Title: Acvr2a (Activin receptor type-2A), Mus musculus

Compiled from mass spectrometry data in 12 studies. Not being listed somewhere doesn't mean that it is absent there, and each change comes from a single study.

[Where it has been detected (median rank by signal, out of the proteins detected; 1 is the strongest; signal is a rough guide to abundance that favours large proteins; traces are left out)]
* cortical neurons; rank 2600 of 6200 (2 studies, 1600 to 3700)
* Hepa 1-6 cells; rank 3000 of 7800 (1 study)
* cultured hippocampal neurons; rank 2800 of 4400 (1 study)
* nucleus pulposus; rank 2800 of 4300 (1 study)
* primary neurons; rank 4400 of 9200 (1 study)
* hippocampus; rank 5000 of 7300 (1 study)

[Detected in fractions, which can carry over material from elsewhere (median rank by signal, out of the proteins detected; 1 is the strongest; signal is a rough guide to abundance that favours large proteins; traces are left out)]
* M1 myeloid leukemia cells, cell surface; rank 160 of 990 (1 study)

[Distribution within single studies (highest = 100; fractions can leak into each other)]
* brain 100, stomach 59, spleen 45

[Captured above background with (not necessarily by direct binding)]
* anti-IgLON5 antibody-induced IgLON5 cluster proximity labeling vs control IgG labeling — primary hippocampal neurons from wild-type neonatal mice cultured to DIV12, biotinylated by antibody-guided proximity labeling — 2.8× (n=4)
* TMEM192-3xHA anti-HA LysoIP vs untagged background, cells expressing human APOE3 — anti-HA lysosome immunoprecipitates from mouse Neuro-2a neuroblastoma cells — 22× (n=3)
* TMEM192-3xHA anti-HA LysoIP vs untagged background, cells expressing human APOE4 — anti-HA lysosome immunoprecipitates from mouse Neuro-2a neuroblastoma cells — 390× (n=3)

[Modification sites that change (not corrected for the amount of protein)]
* Y215 phosphotyrosine (P27038): Fgfr2 lacking exon 18 vs full-length Fgfr2 — mouse NMuMG mammary epithelial cells stably expressing the indicated construct — 1.7× lower (n=3)